# Protein tyrosine phosphatase type IVA 2 (Ptp4a2), Mus musculus

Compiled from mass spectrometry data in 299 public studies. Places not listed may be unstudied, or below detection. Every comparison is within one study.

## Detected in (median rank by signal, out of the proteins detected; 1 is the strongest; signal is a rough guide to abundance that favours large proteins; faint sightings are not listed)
• cultured microglia [rank 1200 of 7000 (1 study)]
• large intestine [rank 1300 of 7300 (1 study)]
• small cell lung cancer cells [rank 1200 of 5700 (1 study)]
• splenic red pulp macrophages [rank 1400 of 6400 (1 study)]
• bone marrow inflammatory monocytes [rank 1500 of 6700 (1 study)]
• Th17 cells [rank 1400 of 6000 (1 study)]
• C2C12 myotubes [rank 1400 of 5300 (2 studies, 650 to 2200)]
• superior mesenteric artery [rank 990 of 2400 (1 study)]
• pancreatic cancer cells [rank 1700 of 7100 (1 study)]
• gonadal adipose tissue [rank 1600 of 6400 (1 study)]
• kidney glomerulus [rank 2000 of 8800 (1 study)]
• cortex [rank 1900 of 6700 (1 study)]
• colon (Mus musculus with Citrobacter rodentium) [rank 1600 of 4700 (1 study)]
• thymus [rank 2100 of 7800 (3 studies, 2000 to 5300)]
• thoracic aorta [rank 2100 of 7900 (1 study)]
• bone marrow-derived macrophages [rank 1900 of 6200 (7 studies, 1700 to 4300)]
• microglia [rank 2000 of 6300 (7 studies, 1100 to 4200)]
• muscle-tendon junction [rank 1500 of 3400 (1 study)]
• distal colon [rank 2000 of 6000 (1 study)]
• colon [rank 1600 of 3700 (8 studies, middle half 1400 to 1700)]
• peritoneal macrophages [rank 2200 of 6800 (1 study)]
• NIH-3T3 cells [rank 2100 of 5800 (2 studies, 1900 to 2300)]
• spinal cord macrophages [rank 2500 of 8400 (1 study)]
• diaphragm [rank 2200 of 6100 (1 study)]
• bone marrow monocytes [rank 1800 of 4100 (1 study)]
• tibialis anterior muscle [rank 1500 of 3000 (1 study)]
• neuroblastoma tumor [rank 2600 of 8200 (2 studies, 2400 to 2800)]
• CD4+ T cells [rank 2200 of 6100 (5 studies, 2100 to 2900)]
• B cells [rank 2400 of 6800 (2 studies, 1700 to 3000)]
• ventral tegmental area [rank 1600 of 3200 (1 study)]
• tendon [rank 1700 of 3600 (1 study)]
• bone marrow [rank 2500 of 7600 (2 studies, 2100 to 3000)]
• embryonic cerebral cortex [rank 2300 of 6200 (2 studies, 1900 to 2700)]
• cecum [rank 1900 of 4200 (1 study)]
• proximal colon [rank 2300 of 5900 (1 study)]
• pancreas [rank 2600 of 7900 (1 study)]
• intestinal epithelial cells [rank 2500 of 7300 (1 study)]
• neural retina [rank 2200 of 5300 (1 study)]
• visceral adipose tissue [rank 2800 of 8700 (1 study)]
• subcutaneous white adipose tissue [rank 2300 of 5900 (2 studies, 1700 to 2900)]
• hippocampal graft (Homo sapiens with Mus musculus) [rank 2600 of 7600 (1 study)]
• striatum [rank 2500 of 6700 (4 studies, 2300 to 3900)]
• hippocampus [rank 2100 of 4800 (18 studies, middle half 1700 to 2800)]
• somites [rank 2600 of 7500 (1 study)]
• corpus callosum [rank 2200 of 5100 (2 studies, 1700 to 2700)]
• cerebral cortex [rank 2500 of 6600 (9 studies, middle half 2400 to 3100)]
• head [rank 2300 of 5800 (1 study)]
• cultured hippocampal neurons [rank 2100 of 4400 (1 study)]
• glomerulus [rank 2200 of 5300 (2 studies, 1900 to 2600)]
• posterior presomitic mesoderm [rank 2700 of 7400 (1 study)]
• preosteoclasts [rank 2300 of 5600 (1 study)]
• mini-oocytes [rank 2400 of 6000 (1 study)]
• anterior presomitic mesoderm [rank 2700 of 7500 (1 study)]
• skeletal muscle [rank 2000 of 4100 (6 studies, 1700 to 3500)]
• spleen [rank 2700 of 7500 (7 studies, 1900 to 4600)]
• lymph node T cells [rank 2600 of 7000 (1 study)]
• cerebellum [rank 2400 of 5700 (4 studies, 1800 to 4300)]
• spleen B cells [rank 2400 of 5900 (2 studies, 2200 to 2700)]
• blood myeloid cells [rank 2500 of 6000 (1 study)]
• marginal zone B cells [rank 2300 of 4900 (1 study)]
• cortical astrocytes [rank 2600 of 6500 (1 study)]
• splenic marginal zone B cells [rank 2300 of 4900 (1 study)]
• lung neutrophils [rank 2100 of 4000 (2 studies, 1800 to 2300)]
• cortical thymic epithelial cells [rank 1800 of 2900 (1 study)]
• B16 cells [rank 2500 of 5600 (1 study)]
• circle of Willis [rank 2100 of 4000 (1 study)]
• spinal cord stem cell cultures [rank 2900 of 7700 (1 study)]
• activated CD4+ T cells [rank 2300 of 4600 (2 studies, 2000 to 2500)]
• peripheral nerve [rank 1800 of 2900 (1 study)]
• cortical neurons [rank 2600 of 6000 (3 studies, 2400 to 3900)]
• GT1-7 cells [rank 2000 of 3700 (1 study)]
• brainstem [rank 2400 of 5000 (2 studies, 2200 to 2600)]
• retinal progenitor cells [rank 2300 of 4700 (1 study)]
• nucleus accumbens [rank 2500 of 5400 (1 study)]
• ileum [rank 2700 of 6100 (1 study)]
• subcutaneous adipose tissue [rank 2700 of 6200 (2 studies, 2600 to 2800)]
• brain [rank 2600 of 6000 (18 studies, middle half 2300 to 3400)]
• natural killer cells [rank 2300 of 4600 (2 studies, 1600 to 3000)]
• blood progenitor cells [rank 3100 of 8300 (1 study)]
• naive CD4+ T cells [rank 2000 of 3100 (1 study)]
• quadriceps muscle [rank 2400 of 4700 (2 studies, 1900 to 2900)]
• lung adenocarcinoma cells [rank 2600 of 5500 (1 study)]
• intestine [rank 2400 of 4500 (3 studies, 1800 to 3000)]
• cortical cultures [rank 2300 of 4200 (1 study)]
• retina [rank 3000 of 6900 (2 studies, 2100 to 3900)]
• ovary [rank 3000 of 6900 (2 studies, 2800 to 3200)]
• liver sinusoidal endothelial cells [rank 2900 of 6500 (1 study)]
• gastrocnemius muscle [rank 2500 of 4700 (2 studies, 2300 to 2600)]
• neocortex [rank 2600 of 5100 (1 study)]
• hippocampal neurons [rank 3300 of 8000 (1 study)]
• immortalized bone marrow-derived macrophages [rank 2400 of 4400 (3 studies, 2000 to 2800)]
• bone marrow neutrophils [rank 2300 of 3800 (2 studies, 1600 to 2900)]
• testis [rank 3300 of 7800 (4 studies, 2500 to 4600)]
• gastric epithelial cells [rank 2400 of 4400 (1 study)]
• lung [rank 2900 of 6300 (9 studies, middle half 2700 to 3000)]
• prefrontal cortex [rank 2800 of 5600 (4 studies, 1800 to 3300)]
• bone marrow pro/pre-B cells [rank 2400 of 4200 (1 study)]
• mesangial cells [rank 2200 of 3500 (1 study)]
• cortical cultures (Mus musculus with Human alphaherpesvirus 1) [rank 2400 of 4100 (1 study)]
• IMG microglial cells [rank 3300 of 7700 (2 studies, 2600 to 4100)]
• spinal cord [rank 2200 of 3300 (3 studies, 1700 to 4700)]
• embryo [rank 2800 of 5400 (2 studies, 2400 to 3200)]
• CD8+ T cells [rank 3300 of 7100 (6 studies, 2700 to 4700)]
• paw skin [rank 3300 of 6900 (2 studies, 3200 to 3400)]
• podocytes [rank 2400 of 3500 (1 study)]
• brown adipose tissue [rank 3200 of 6600 (2 studies, 3000 to 3400)]
• alveolar macrophages [rank 2500 of 4000 (1 study)]
• full-grown oocytes [rank 2300 of 3400 (1 study)]
• primary myoblasts [rank 3100 of 6000 (1 study)]
• N9 microglia [rank 3200 of 6300 (1 study)]
• liver [rank 3100 of 6000 (22 studies, middle half 2400 to 3900)]
• primary neurons [rank 3900 of 9200 (1 study)]
• Th2 cells [rank 3400 of 7100 (1 study)]
• intestinal organoids [rank 2800 of 4600 (1 study)]
• colon epithelial cells [rank 3400 of 6800 (3 studies, 1300 to 4200)]
• blastocyst [rank 2700 of 4200 (1 study)]
• gastruloids [rank 3100 of 5500 (1 study)]
• glomerular endothelial cells [rank 2600 of 4000 (1 study)]
• embryonic fibroblasts [rank 3500 of 6900 (12 studies, middle half 2900 to 3600)]
• γδT17 cells [rank 3300 of 6100 (1 study)]
• pancreatic epithelial cells [rank 3100 of 5400 (1 study)]
• embryonic stem cells [rank 3000 of 5200 (11 studies, middle half 2400 to 3400)]
• kidney [rank 3400 of 6700 (9 studies, middle half 2800 to 4600)]
• pancreatic islets [rank 3900 of 8500 (2 studies, 3600 to 4300)]
• fibroblasts [rank 3400 of 6400 (2 studies, 2900 to 4000)]
• oocytes [rank 3000 of 4800 (2 studies, 2500 to 3500)]
• T-cell blasts [rank 2800 of 4100 (1 study)]
• RAW264.7 cells [rank 3100 of 4900 (1 study)]
• cytotoxic T cells [rank 3600 of 6600 (3 studies, 3100 to 4700)]
• left atrium [rank 3200 of 5300 (2 studies, 2900 to 3500)]
• NSC-34 cells [rank 3500 of 6300 (1 study)]
• AML cells [rank 3300 of 5600 (1 study)]
• activated B cells [rank 4000 of 7800 (2 studies, 3700 to 4300)]
• small intestine [rank 3700 of 6900 (1 study)]
• right atrium [rank 3400 of 5500 (2 studies, 3000 to 3800)]
• lung tumor [rank 3000 of 4400 (1 study)]
• sciatic nerve [rank 3100 of 4500 (3 studies, 1800 to 4200)]
• T cells [rank 3600 of 6100 (3 studies, 2500 to 4200)]
• left ventricle [rank 3300 of 4900 (1 study)]
• kidney tubules [rank 3800 of 6600 (1 study)]
• pericytes [rank 3300 of 5000 (1 study)]
• right ventricle [rank 3400 of 5100 (1 study)]
• skin fibroblasts [rank 3500 of 5400 (1 study)]
• stomach [rank 4200 of 7700 (3 studies, 2300 to 4900)]
• heart [rank 3600 of 5700 (2 studies, 3100 to 4100)]
• Ba/F3 cells [rank 3300 of 4900 (1 study)]
• MutuDC cells [rank 3500 of 5200 (1 study)]
• LLC cells [rank 3600 of 5500 (1 study)]
• iKras PDAC cells [rank 3500 of 5100 (1 study)]
• colon epithelium (Mus musculus with Citrobacter rodentium) [rank 3900 of 6300 (1 study)]
• spermatocytes [rank 4200 of 7000 (1 study)]
• ML-1 cells [rank 4300 of 7000 (1 study)]
• BV-2 cells [rank 4100 of 6200 (3 studies, 3500 to 4100)]
• spermatogonia [rank 4500 of 7300 (1 study)]
• round spermatids [rank 4400 of 7000 (1 study)]
• dorsal root ganglion [rank 4900 of 8800 (2 studies, 4800 to 5100)]
• thalamus [rank 5100 of 8800 (1 study)]
• embryo head [rank 4700 of 7400 (1 study)]
• lung fibroblasts [rank 4800 of 7100 (1 study)]
• Hepa 1-6 cells [rank 5100 of 7800 (1 study)]

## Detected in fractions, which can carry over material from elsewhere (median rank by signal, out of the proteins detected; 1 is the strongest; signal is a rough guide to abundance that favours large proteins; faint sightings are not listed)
• T-cell blasts, T-cell immunological synaptosomes [rank 690 of 3300 (1 study)]
• T-cell blasts, exosomes [rank 780 of 3500 (1 study)]
• bone marrow, membranes [rank 1600 of 8500 (1 study)]
• cortical neuron neurites, neurites [rank 1300 of 4500 (1 study)]
• hippocampus, synaptosomes [rank 1900 of 8100 (1 study)]
• cerebral cortex, synaptosomes [rank 2100 of 8100 (1 study)]
• lung, nuclear extract [rank 2000 of 7400 (1 study)]
• striatum, synaptosomes [rank 2200 of 7800 (1 study)]
• kidney, nuclear extract [rank 2100 of 7200 (1 study)]

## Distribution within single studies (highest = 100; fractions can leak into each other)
• cultured microglia 100, microglia 52, BV-2 cells 12
• brain 100, kidney 64, liver 57
• large intestine 100, gonadal adipose tissue 76, subcutaneous white adipose tissue 68, spleen 53, down to heart 19
• paw skin 100, dorsal root ganglion 45

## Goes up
• high-fat diet vs normal chow diet — interscapular brown adipose tissue of mice — 1.4× (n=4)
• Clpp knockout vs control, both with non-targeting siRNA — immortalized mouse embryonic fibroblasts — quantified only in CLPP KO (n=3)
• Lonp1 siRNA knockdown (48 h) vs non-targeting siRNA — immortalized mouse embryonic fibroblasts — quantified only in LONP1 KD (n=3)
• Clpp knockout plus Lonp1 knockdown vs control — immortalized mouse embryonic fibroblasts — quantified only in CLPP KO + LONP1 KD (n=3)
• Elp3 knockout vs control, both DMSO — mouse EPP2 pancreatic cancer cells with doxycycline-induced Cas9 — 1.5× (n=5)
• 48 h vs 0 h — mouse embryonic stem cell-derived gastruloids — 1.9× (n=3)
• 72 h vs 0 h — mouse embryonic stem cell-derived gastruloids — 1.9× (n=3)
• 96 h vs 0 h — mouse embryonic stem cell-derived gastruloids — 1.8× (n=3)
• 120 h vs 0 h — mouse embryonic stem cell-derived gastruloids — 1.5× (n=3)
• 6-AN/Cys@ZIF-8 (24 h) vs untreated — mouse Hepa1-6 hepatoma cells — 1.9× (n=4)
• 4F mini-oocytes (day 21) vs in vivo fully grown oocytes — oocyte-like cells (mini-oocytes) induced in culture from mouse embryonic stem cells vs fully grown oocytes collected from ovaries of mice — 2.9× (n=3)
• 8F mini-oocytes (day 21) vs in vivo fully grown oocytes — oocyte-like cells (mini-oocytes) induced in culture from mouse embryonic stem cells vs fully grown oocytes collected from ovaries of mice — 1.8× (n=3)
• morula vs 8-cell embryo — mouse oocytes and preimplantation embryos — 1.8× (n=3)
• postnatal day 15 vs day 10 — oocytes isolated from mouse ovaries — 3.8× (n=6)
• chronic hypoxia vs standard chow diet (normoxia) — right ventricle of adult mice — 1.5× (n=4)

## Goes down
• LPS + IL-4 stimulation vs naive — primary B cells from mouse lymph nodes, activated in culture — 2× (n=3)
• activated vs naive — primary B cells from mouse lymph nodes — 2× (n=3)
• LPS and IL-4 (24 h) vs naive — CD19+ B cells sorted from lymph nodes of adult C57BL/6 mice — 1.9× (n=3)
• anti-CD40 + IL-4 (40 h) vs naive — B cells purified from lymph nodes of adult C57BL/6 mice — 2× (n=3)
• anti-IgM (40 h) vs naive — B cells purified from lymph nodes of adult C57BL/6 mice — 1.6× (n=3)
• anti-IgM + anti-CD40 (40 h) vs naive — B cells purified from lymph nodes of adult C57BL/6 mice — 2.3× (n=3)
• anti-IgM + anti-CD40 + IL-4 (40 h) vs naive — B cells purified from lymph nodes of adult C57BL/6 mice — 3× (n=3)
• anti-IgM + IL-4 (40 h) vs naive — B cells purified from lymph nodes of adult C57BL/6 mice — 2.1× (n=3)
• sorafenib vs DMSO — C2C12 mouse myotubes — 1.6× (n=3)
• CRM12 C. rodentium-attached cells (6 dpi) vs uninfected — EpCAM+ colonic epithelial cells sorted from distal colon of C57BL/6 mice — 1.4× (n=3)
• 8 weeks high-fat diet vs 8 weeks regular chow — epididymal visceral white adipose tissue of mice — 3.3× (n=5)
• 4 weeks high-fat diet then 4 weeks chow vs 8 weeks regular chow — epididymal visceral white adipose tissue of mice — 3.5× (n=5)
• medium from Atg7 knockout adipocytes vs medium from wild type adipocytes, both on high-fat diet — medium conditioned for 24 h by gonadal white adipose tissue adipocytes from high-fat-diet-fed mice — 1.5× (n=4)
• Lrrc58 siRNA B vs scramble siRNA — primary hepatocytes isolated from mouse liver, cultured — 1.4× (n=5)
• Pam3CSK4 priming then transfected Kdo2-lipid A vs untreated — immortalized bone-marrow-derived macrophages from mice — 1.8× (n=3)
• wild-type Citrobacter rodentium infection vs uninfected — intestinal epithelial cells isolated from the colon of mice — 1.3× (n=2)
• APP NL-G-F knock-in vs wild type, 12 months old — CD11b-positive microglia isolated from cerebrum of mice — 1.5× (n=3)
• postnatal day 5 vs day 2 — oocytes isolated from mouse ovaries — 2.1× (n=6)
• early diplotene vs late pachytene spermatocytes — sorted male germ cells from mouse testis — 1.6× (n=3)
• smooth muscle-specific LRP1 knockout vs wild type — superior mesenteric artery of 14-week-old mice — 1.5× (n=4)

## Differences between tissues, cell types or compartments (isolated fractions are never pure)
• distal vs proximal colon epithelium — Mus musculus — 1.7× higher (n=4)
• kidney vs brain — Mus musculus — 1.6× lower (n=2)
• kidney vs liver, ZT4 — Mus musculus nuclear extract — 2.1× higher (n=3)
• kidney vs liver, ZT10 — Mus musculus nuclear extract — 1.6× higher (n=3)
• liver vs brain — Mus musculus — 1.8× lower (n=2)
• lung vs liver, ZT7 — Mus musculus nuclear extract — 2.7× higher (n=3)
• lung vs liver, ZT10 — Mus musculus nuclear extract — 1.7× higher (n=3)
• pDC vs cDC2 — Mus musculus — 1.7× higher (n=4)
• TIS vs parental cell lysate — Mus musculus T-cell blasts — 31× higher (n=3)
• exosomes vs parental cell lysate — Mus musculus T-cell blasts — 11× higher (n=3)
• TIS vs parental cell lysate — Mus musculus T-cell blasts — 21× higher (n=3)
• exosomes vs parental cell lysate — Mus musculus T-cell blasts — 20× higher (n=3)